== A0A287FCC2 Uncharacterized protein in Hordeum vulgare ==

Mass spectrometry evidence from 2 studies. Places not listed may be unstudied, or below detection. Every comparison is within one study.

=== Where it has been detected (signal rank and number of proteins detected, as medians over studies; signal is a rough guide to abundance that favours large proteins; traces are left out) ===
shoot — rank 160 of 1800 (1 study)
root — rank 550 of 1900 (1 study)
root tip — rank 1100 of 3900 (1 study)

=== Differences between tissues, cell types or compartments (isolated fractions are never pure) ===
Hordeum vulgare | shoot vs root, untreated | 4.7-fold higher (n=3)